== DCC1, Sister chromatid cohesion protein DCC1, Saccharomyces cerevisiae ==

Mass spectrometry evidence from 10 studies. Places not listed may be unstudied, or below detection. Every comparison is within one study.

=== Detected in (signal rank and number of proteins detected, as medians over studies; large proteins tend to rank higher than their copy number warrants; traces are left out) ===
• cultured cells  rank 2700 of 4200 (6 studies, 1400 to 3100)

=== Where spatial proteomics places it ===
• nucleus  yeast cells

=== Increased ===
• whole-cell extract of alpha-factor G1-arrested Saccharomyces cerevisiae cells; Zeocin vs untreated, in arp8 deletion cells: 1.3× (n=3)
• Saccharomyces cerevisiae cells; 37 °C for 60 min vs 25 °C, Hsf1-depleted Msn2/4-deleted cells: 1.8× (n=3)
• Saccharomyces cerevisiae anchor-away strain cells; Hsf1 depletion with Msn2/Msn4 deletion vs control strain, at 37 °C for 30 min: 2.4× (n=3)

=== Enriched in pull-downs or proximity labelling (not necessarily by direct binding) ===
• anti-GFP pull-downs from Saccharomyces cerevisiae cells; GFP-Psf2 pull-down vs untagged control, S phase: quantified only in S phase GFP-Psf2 (n=3)

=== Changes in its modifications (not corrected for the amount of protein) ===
• S47 phosphorylation (P25559): Saccharomyces cerevisiae cells grown in SD medium; 8 days of starvation vs exponential growth, both untreated: quantified only in day 8 untreated (n=3)